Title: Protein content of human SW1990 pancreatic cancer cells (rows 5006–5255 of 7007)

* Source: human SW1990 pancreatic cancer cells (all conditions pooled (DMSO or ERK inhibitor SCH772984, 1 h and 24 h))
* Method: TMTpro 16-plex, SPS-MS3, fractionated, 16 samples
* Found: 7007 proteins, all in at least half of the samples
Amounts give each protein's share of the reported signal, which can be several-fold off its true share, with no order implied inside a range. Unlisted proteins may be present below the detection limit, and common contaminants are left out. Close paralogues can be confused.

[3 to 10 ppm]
{"gene": "ABCB8", "protein_name": "Mitochondrial potassium channel ATP-binding subunit"}
{"gene": "ADAM8", "protein_name": "Disintegrin and metalloproteinase domain-containing protein 8"}
{"gene": "ADGRG6", "protein_name": "Adhesion G-protein coupled receptor G6"}
{"gene": "ADO", "protein_name": "2-aminoethanethiol dioxygenase"}
{"gene": "AHR", "protein_name": "Aryl hydrocarbon receptor"}
{"gene": "ALDH3B1", "protein_name": "Aldehyde dehydrogenase family 3 member B1"}
{"gene": "ALMS1", "protein_name": "Centrosome-associated protein ALMS1"}
{"gene": "ANAPC2", "protein_name": "Anaphase-promoting complex subunit 2"}
{"gene": "AP1AR", "protein_name": "AP-1 complex-associated regulatory protein"}
{"gene": "AP3S2", "protein_name": "AP-3 complex subunit sigma-2"}
{"gene": "APBA3", "protein_name": "Amyloid-beta A4 precursor protein-binding family A member 3"}
{"gene": "APOL3", "protein_name": "Apolipoprotein L3"}
{"gene": "APOO", "protein_name": "MICOS complex subunit MIC26"}
{"gene": "ARFGEF3", "protein_name": "Brefeldin A-inhibited guanine nucleotide-exchange protein 3"}
{"gene": "ARHGAP27", "protein_name": "Rho GTPase-activating protein 27"}
{"gene": "ARHGEF17", "protein_name": "Rho guanine nucleotide exchange factor 17"}
{"gene": "ARID4B", "protein_name": "AT-rich interactive domain-containing protein 4B"}
{"gene": "ARK2N", "protein_name": "Protein ARK2N"}
{"gene": "AUH", "protein_name": "Methylglutaconyl-CoA hydratase, mitochondrial"}
{"gene": "BAP1", "protein_name": "Ubiquitin carboxyl-terminal hydrolase BAP1"}
{"gene": "BCL7B", "protein_name": "B-cell CLL/lymphoma 7 protein family member B"}
{"gene": "BOD1", "protein_name": "Biorientation of chromosomes in cell division protein 1"}
{"gene": "BOLA3", "protein_name": "BolA-like protein 3"}
{"gene": "BPI", "protein_name": "Bactericidal permeability-increasing protein"}
{"gene": "BRD9", "protein_name": "Bromodomain-containing protein 9"}
{"gene": "BTN2A1", "protein_name": "Butyrophilin subfamily 2 member A1"}
{"gene": "BUD23", "protein_name": "18S rRNA (guanine-N(7))-methyltransferase"}
{"gene": "C2CD5", "protein_name": "C2 domain-containing protein 5"}
{"gene": "C8orf33", "protein_name": "UPF0488 protein C8orf33"}
{"gene": "CACUL1", "protein_name": "CDK2-associated and cullin domain-containing protein 1"}
{"gene": "CASP6", "protein_name": "Caspase-6"}
{"gene": "CASP7", "protein_name": "Caspase-7"}
{"gene": "CBLB", "protein_name": "E3 ubiquitin-protein ligase CBL-B"}
{"gene": "CCDC186", "protein_name": "Coiled-coil domain-containing protein 186"}
{"gene": "CCNY", "protein_name": "Cyclin-Y"}
{"gene": "CCPG1", "protein_name": "Cell cycle progression protein 1"}
{"gene": "CDC37L1", "protein_name": "Hsp90 co-chaperone Cdc37-like 1"}
{"gene": "CDC42EP1", "protein_name": "Cdc42 effector protein 1"}
{"gene": "CDH2", "protein_name": "Cadherin-2"}
{"gene": "CDR2", "protein_name": "Cerebellar degeneration-related protein 2"}
{"gene": "CEP85", "protein_name": "Centrosomal protein of 85 kDa"}
{"gene": "CGGBP1", "protein_name": "CGG triplet repeat-binding protein 1"}
{"gene": "CHAF1B", "protein_name": "Chromatin assembly factor 1 subunit B"}
{"gene": "CHCHD5", "protein_name": "Coiled-coil-helix-coiled-coil-helix domain-containing protein 5"}
{"gene": "CHKA", "protein_name": "Choline kinase alpha"}
{"gene": "CHML", "protein_name": "Rab proteins geranylgeranyltransferase component A 2"}
{"gene": "CLDN1", "protein_name": "Claudin-1"}
{"gene": "CLSPN", "protein_name": "Claspin"}
{"gene": "COMMD4", "protein_name": "COMM domain-containing protein 4"}
{"gene": "COQ8B", "protein_name": "Atypical kinase COQ8B, mitochondrial"}
{"gene": "COX15", "protein_name": "Heme A synthase COX15"}
{"gene": "CRTC1", "protein_name": "CREB-regulated transcription coactivator 1"}
{"gene": "CRTC2", "protein_name": "CREB-regulated transcription coactivator 2"}
{"gene": "CST6", "protein_name": "Cystatin-M"}
{"gene": "CTDNEP1", "protein_name": "CTD nuclear envelope phosphatase 1"}
{"gene": "CTDP1", "protein_name": "RNA polymerase II subunit A C-terminal domain phosphatase"}
{"gene": "CTNNAL1", "protein_name": "Alpha-catulin"}
{"gene": "CXXC1", "protein_name": "CXXC-type zinc finger protein 1"}
{"gene": "CYB561", "protein_name": "Transmembrane ascorbate-dependent reductase CYB561"}
{"gene": "CYBA", "protein_name": "Cytochrome b-245 light chain"}
{"gene": "CYP20A1", "protein_name": "Cytochrome P450 20A1"}
{"gene": "DIS3L", "protein_name": "DIS3-like exonuclease 1"}
{"gene": "DLG5", "protein_name": "Disks large homolog 5"}
{"gene": "DNAH3", "protein_name": "Dynein axonemal heavy chain 3"}
{"gene": "DONSON", "protein_name": "Protein downstream neighbor of Son"}
{"gene": "DPH3", "protein_name": "Diphthamide biosynthesis protein 3"}
{"gene": "DTX2", "protein_name": "Probable E3 ubiquitin-protein ligase DTX2"}
{"gene": "EDEM3", "protein_name": "ER degradation-enhancing alpha-mannosidase-like protein 3"}
{"gene": "ELMO1", "protein_name": "Engulfment and cell motility protein 1"}
{"gene": "ELMOD2", "protein_name": "ELMO domain-containing protein 2"}
{"gene": "EMB", "protein_name": "Embigin"}
{"gene": "EPG5", "protein_name": "Ectopic P granules protein 5 homolog"}
{"gene": "EXOC6", "protein_name": "Exocyst complex component 6"}
{"gene": "F8A1", "protein_name": "40-kDa huntingtin-associated protein"}
{"gene": "FADS3", "protein_name": "Fatty acid desaturase 3"}
{"gene": "FAM32A", "protein_name": "Protein FAM32A"}
{"gene": "FAM3A", "protein_name": "Protein FAM3A"}
{"gene": "FAM76B", "protein_name": "Protein FAM76B"}
{"gene": "FBXO11", "protein_name": "F-box only protein 11"}
{"gene": "FBXO28", "protein_name": "F-box only protein 28"}
{"gene": "FBXO38", "protein_name": "F-box only protein 38"}
{"gene": "FBXO9", "protein_name": "F-box only protein 9"}
{"gene": "FMNL3", "protein_name": "Formin-like protein 3"}
{"gene": "FNTB", "protein_name": "Protein farnesyltransferase subunit beta"}
{"gene": "FOXJ2", "protein_name": "Forkhead box protein J2"}
{"gene": "FOXO3", "protein_name": "Forkhead box protein O3"}
{"gene": "FZD6", "protein_name": "Frizzled-6"}
{"gene": "GABPB1", "protein_name": "GA-binding protein subunit beta-1"}
{"gene": "GALNT6", "protein_name": "Polypeptide N-acetylgalactosaminyltransferase 6"}
{"gene": "GDAP2", "protein_name": "Ganglioside-induced differentiation-associated protein 2"}
{"gene": "GDPD3", "protein_name": "Lysophospholipase D GDPD3"}
{"gene": "GGA2", "protein_name": "ADP-ribosylation factor-binding protein GGA2"}
{"gene": "GLCE", "protein_name": "D-glucuronyl C5-epimerase"}
{"gene": "GLIPR1", "protein_name": "Glioma pathogenesis-related protein 1"}
{"gene": "GOLGA1", "protein_name": "Golgin subfamily A member 1"}
{"gene": "GPSM1", "protein_name": "G-protein-signaling modulator 1"}
{"gene": "GSKIP", "protein_name": "GSK3B-interacting protein"}
{"gene": "GSTZ1", "protein_name": "Maleylacetoacetate isomerase"}
{"gene": "HABP2", "protein_name": "Factor VII-activating protease"}
{"gene": "HAUS8", "protein_name": "HAUS augmin-like complex subunit 8"}
{"gene": "HAX1", "protein_name": "HCLS1-associated protein X-1"}
{"gene": "HDGFL3", "protein_name": "Hepatoma-derived growth factor-related protein 3"}
{"gene": "HELB", "protein_name": "DNA helicase B"}
{"gene": "HIKESHI", "protein_name": "Protein Hikeshi"}
{"gene": "HMG20A", "protein_name": "High mobility group protein 20A"}
{"gene": "HMGN3", "protein_name": "High mobility group nucleosome-binding domain-containing protein 3"}
{"gene": "HPS3", "protein_name": "BLOC-2 complex member HPS3"}
{"gene": "HPS6", "protein_name": "BLOC-2 complex member HPS6"}
{"gene": "IGSF8", "protein_name": "Immunoglobulin superfamily member 8"}
{"gene": "INPP5F", "protein_name": "Phosphatidylinositide phosphatase SAC2"}
{"gene": "INTS9", "protein_name": "Integrator complex subunit 9"}
{"gene": "KATNAL1", "protein_name": "Katanin p60 ATPase-containing subunit A-like 1"}
{"gene": "KCMF1", "protein_name": "E3 ubiquitin-protein ligase KCMF1"}
{"gene": "KCTD3", "protein_name": "BTB/POZ domain-containing protein KCTD3"}
{"gene": "KIF1C", "protein_name": "Kinesin-like protein KIF1C"}
{"gene": "KLHDC4", "protein_name": "Kelch domain-containing protein 4"}
{"gene": "KLHL26", "protein_name": "Kelch-like protein 26"}
{"gene": "KMT2B", "protein_name": "Histone-lysine N-methyltransferase 2B"}
{"gene": "LAMA4", "protein_name": "Laminin subunit alpha-4"}
{"gene": "LRRC8E", "protein_name": "Volume-regulated anion channel subunit LRRC8E"}
{"gene": "MAPK8IP3", "protein_name": "C-Jun-amino-terminal kinase-interacting protein 3"}
{"gene": "MCRIP1", "protein_name": "Mapk-regulated corepressor-interacting protein 1"}
{"gene": "MCUB", "protein_name": "Calcium uniporter regulatory subunit MCUb, mitochondrial"}
{"gene": "MCUR1", "protein_name": "Mitochondrial calcium uniporter regulator 1"}
{"gene": "MED6", "protein_name": "Mediator of RNA polymerase II transcription subunit 6"}
{"gene": "MED7", "protein_name": "Mediator of RNA polymerase II transcription subunit 7"}
{"gene": "MEF2D", "protein_name": "Myocyte-specific enhancer factor 2D"}
{"gene": "MELK", "protein_name": "Maternal embryonic leucine zipper kinase"}
{"gene": "MEN1", "protein_name": "Menin"}
{"gene": "METTL8", "protein_name": "tRNA N(3)-cytidine methyltransferase METTL8, mitochondrial"}
{"gene": "Mgu", "protein_name": "Uroporphyrinogen-III synthase"}
{"gene": "MICOS13", "protein_name": "MICOS complex subunit MIC13"}
{"gene": "MIS18BP1", "protein_name": "Mis18-binding protein 1"}
{"gene": "MSH3", "protein_name": "DNA mismatch repair protein Msh3"}
{"gene": "MSL1", "protein_name": "Male-specific lethal 1 homolog"}
{"gene": "MTG1", "protein_name": "Mitochondrial ribosome-associated GTPase 1"}
{"gene": "NCBP2AS2", "protein_name": "Protein NCBP2AS2"}
{"gene": "NCF2", "protein_name": "Neutrophil cytosol factor 2"}
{"gene": "NDUFA6", "protein_name": "NADH dehydrogenase [ubiquinone] 1 alpha subcomplex subunit 6"}
{"gene": "NDUFAF1", "protein_name": "Complex I intermediate-associated protein 30, mitochondrial"}
{"gene": "NDUFB3", "protein_name": "NADH dehydrogenase [ubiquinone] 1 beta subcomplex subunit 3"}
{"gene": "NDUFB8", "protein_name": "NADH dehydrogenase [ubiquinone] 1 beta subcomplex subunit 8, mitochondrial"}
{"gene": "NDUFC1", "protein_name": "NADH dehydrogenase [ubiquinone] 1 subunit C1, mitochondrial"}
{"gene": "NFIC", "protein_name": "Nuclear factor 1 C-type"}
{"gene": "NFYC", "protein_name": "Nuclear transcription factor Y subunit gamma"}
{"gene": "NGRN", "protein_name": "Neugrin"}
{"gene": "NOA1", "protein_name": "Nitric oxide-associated protein 1"}
{"gene": "NRDE2", "protein_name": "Nuclear exosome regulator NRDE2"}
{"gene": "NRG1", "protein_name": "Pro-neuregulin-1, membrane-bound isoform"}
{"gene": "NRP1", "protein_name": "Neuropilin-1"}
{"gene": "NSMAF", "protein_name": "Protein FAN"}
{"gene": "NUDT1", "protein_name": "Oxidized purine nucleoside triphosphate hydrolase"}
{"gene": "OSBPL6", "protein_name": "Oxysterol-binding protein-related protein 6"}
{"gene": "OXSM", "protein_name": "3-oxoacyl-[acyl-carrier-protein] synthase, mitochondrial"}
{"gene": "P3H2", "protein_name": "Prolyl 3-hydroxylase 2"}
{"gene": "PAPOLG", "protein_name": "Poly(A) polymerase gamma"}
{"gene": "PDSS2", "protein_name": "All trans-polyprenyl-diphosphate synthase PDSS2"}
{"gene": "PEX5", "protein_name": "Peroxisomal targeting signal 1 receptor"}
{"gene": "PHACTR4", "protein_name": "Phosphatase and actin regulator 4"}
{"gene": "PIP5K1A", "protein_name": "Phosphatidylinositol 4-phosphate 5-kinase type-1 alpha"}
{"gene": "PLBD1", "protein_name": "Phospholipase B-like 1"}
{"gene": "PLBD2", "protein_name": "Putative phospholipase B-like 2"}
{"gene": "PLCD3", "protein_name": "1-phosphatidylinositol 4,5-bisphosphate phosphodiesterase delta-3"}
{"gene": "PNMA1", "protein_name": "Paraneoplastic antigen Ma1"}
{"gene": "POLR3B", "protein_name": "DNA-directed RNA polymerase III subunit RPC2"}
{"gene": "POP7", "protein_name": "Ribonuclease P protein subunit p20"}
{"gene": "POU2F1", "protein_name": "POU domain, class 2, transcription factor 1"}
{"gene": "PPP1R37", "protein_name": "Protein phosphatase 1 regulatory subunit 37"}
{"gene": "PPP2R3A", "protein_name": "Serine/threonine-protein phosphatase 2A regulatory subunit B'' subunit alpha"}
{"gene": "PPP2R5A", "protein_name": "Serine/threonine-protein phosphatase 2A 56 kDa regulatory subunit alpha isoform"}
{"gene": "PRAF2", "protein_name": "PRA1 family protein 2"}
{"gene": "PRKRIP1", "protein_name": "PRKR-interacting protein 1"}
{"gene": "PRORP", "protein_name": "Mitochondrial ribonuclease P catalytic subunit"}
{"gene": "PRPF18", "protein_name": "Pre-mRNA-splicing factor 18"}
{"gene": "PRR3", "protein_name": "Proline-rich protein 3"}
{"gene": "PTGES", "protein_name": "Prostaglandin E synthase"}
{"gene": "PYGO2", "protein_name": "Pygopus homolog 2"}
{"gene": "RAB20", "protein_name": "Ras-related protein Rab-20"}
{"gene": "RAB24", "protein_name": "Ras-related protein Rab-24"}
{"gene": "RAB3A", "protein_name": "Ras-related protein Rab-3A"}
{"gene": "RAB4A", "protein_name": "Ras-related protein Rab-4A"}
{"gene": "RBX1", "protein_name": "E3 ubiquitin-protein ligase RBX1"}
{"gene": "RFT1", "protein_name": "Man(5)GlcNAc(2)-PP-dolichol translocation protein RFT1"}
{"gene": "RGL2", "protein_name": "Ral guanine nucleotide dissociation stimulator-like 2"}
{"gene": "RLIG1", "protein_name": "RNA ligase 1"}
{"gene": "RNF2", "protein_name": "E3 ubiquitin-protein ligase RING2"}
{"gene": "RUNX1", "protein_name": "Runt-related transcription factor 1"}
{"gene": "SAP30", "protein_name": "Histone deacetylase complex subunit SAP30"}
{"gene": "SCARB1", "protein_name": "Scavenger receptor class B member 1"}
{"gene": "SCLY", "protein_name": "Selenocysteine lyase"}
{"gene": "SCO1", "protein_name": "Protein SCO1 homolog, mitochondrial"}
{"gene": "SELENOT", "protein_name": "Thioredoxin reductase-like selenoprotein T"}
{"gene": "SEMA3B", "protein_name": "Semaphorin-3B"}
{"gene": "SEMA4C", "protein_name": "Semaphorin-4C"}
{"gene": "SEPTIN5", "protein_name": "Septin-5"}
{"gene": "SERPINA3", "protein_name": "Alpha-1-antichymotrypsin"}
{"gene": "SGSM3", "protein_name": "Small G protein signaling modulator 3"}
{"gene": "SH3RF1", "protein_name": "E3 ubiquitin-protein ligase SH3RF1"}
{"gene": "SHROOM3", "protein_name": "Protein Shroom3"}
{"gene": "SLC27A1", "protein_name": "Long-chain fatty acid transport protein 1"}
{"gene": "SLC29A1", "protein_name": "Equilibrative nucleoside transporter 1"}
{"gene": "SLC35F6", "protein_name": "Solute carrier family 35 member F6"}
{"gene": "SLC37A2", "protein_name": "Glucose-6-phosphate exchanger SLC37A2"}
{"gene": "SLC4A7", "protein_name": "Sodium bicarbonate cotransporter 3"}
{"gene": "SP140L", "protein_name": "Nuclear body protein SP140-like protein"}
{"gene": "SPG21", "protein_name": "Maspardin"}
{"gene": "SPNS1", "protein_name": "Protein spinster homolog 1"}
{"gene": "SPOUT1", "protein_name": "28S rRNA (uridine-N(3))-methyltransferase"}
{"gene": "SSNA1", "protein_name": "Microtubule nucleation factor SSNA1"}
{"gene": "ST3GAL1", "protein_name": "CMP-N-acetylneuraminate-beta-galactosamide-alpha-2,3-sialyltransferase 1"}
{"gene": "STARD7", "protein_name": "StAR-related lipid transfer protein 7, mitochondrial"}
{"gene": "STX10", "protein_name": "Syntaxin-10"}
{"gene": "STXBP6", "protein_name": "Syntaxin-binding protein 6"}
{"gene": "TAB2", "protein_name": "TGF-beta-activated kinase 1 and MAP3K7-binding protein 2"}
{"gene": "TAF1", "protein_name": "Transcription initiation factor TFIID subunit 1"}
{"gene": "TAF9", "protein_name": "Transcription initiation factor TFIID subunit 9"}
{"gene": "TEX2", "protein_name": "Testis-expressed protein 2"}
{"gene": "TFAP4", "protein_name": "Transcription factor AP-4"}
{"gene": "TFDP1", "protein_name": "Transcription factor Dp-1"}
{"gene": "THBS3", "protein_name": "Thrombospondin-3"}
{"gene": "TIMELESS", "protein_name": "Protein timeless homolog"}
{"gene": "TMEM131", "protein_name": "Transmembrane protein 131"}
{"gene": "TMEM9", "protein_name": "Proton-transporting V-type ATPase complex assembly regulator TMEM9"}
{"gene": "TOP3B", "protein_name": "DNA topoisomerase 3-beta-1"}
{"gene": "TOPBP1", "protein_name": "DNA topoisomerase 2-binding protein 1"}
{"gene": "TOR1A", "protein_name": "Torsin-1A"}
{"gene": "TRUB2", "protein_name": "Pseudouridylate synthase TRUB2, mitochondrial"}
{"gene": "TSEN54", "protein_name": "tRNA-splicing endonuclease subunit Sen54"}
{"gene": "TTC13", "protein_name": "Tetratricopeptide repeat protein 13"}
{"gene": "TTC9", "protein_name": "Tetratricopeptide repeat protein 9A"}
{"gene": "TUBGCP5", "protein_name": "Gamma-tubulin complex component 5"}
{"gene": "TUT4", "protein_name": "Terminal uridylyltransferase 4"}
{"gene": "UBOX5", "protein_name": "RING finger protein 37"}
{"gene": "ULBP2/RAET1L/RAET1G", "protein_name": "UL16-binding protein 2"}
{"gene": "UNG", "protein_name": "Uracil-DNA glycosylase"}
{"gene": "USP32", "protein_name": "Ubiquitin carboxyl-terminal hydrolase 32"}
{"gene": "UTP23", "protein_name": "rRNA-processing protein UTP23 homolog"}
{"gene": "VKORC1", "protein_name": "Vitamin K epoxide reductase complex subunit 1"}
{"gene": "VPS26B", "protein_name": "Vacuolar protein sorting-associated protein 26B"}
{"gene": "VSIR", "protein_name": "V-type immunoglobulin domain-containing suppressor of T-cell activation"}
{"gene": "WDFY3", "protein_name": "WD repeat and FYVE domain-containing protein 3"}
{"gene": "WDR45B", "protein_name": "WD repeat domain phosphoinositide-interacting protein 3"}
{"gene": "WLS", "protein_name": "Protein wntless homolog"}
{"gene": "WWC2", "protein_name": "Protein WWC2"}
{"gene": "YPEL5", "protein_name": "Protein yippee-like 5"}
{"gene": "YRDC", "protein_name": "Threonylcarbamoyl-AMP synthase"}
{"gene": "ZFAND5", "protein_name": "AN1-type zinc finger protein 5"}
{"gene": "ZNF771", "protein_name": "Zinc finger protein 771"}
{"gene": "ZNG1B/ZNG1A/ZNG1E/…", "protein_name": "Zinc-regulated GTPase metalloprotein activator 1B"}
{"gene": "ZWINT", "protein_name": "Outer kinetochore KNL1 complex subunit ZWINT"}